TG 20:2_44:8

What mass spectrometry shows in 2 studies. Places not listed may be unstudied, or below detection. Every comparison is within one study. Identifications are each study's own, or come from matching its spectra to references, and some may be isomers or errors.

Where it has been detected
- liver (Mus musculus)  1 study
- liver tumor (Mus musculus)  1 study

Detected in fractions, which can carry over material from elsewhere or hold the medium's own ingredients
- SH-SY5Y cells, endolysosomes (Homo sapiens)  1 study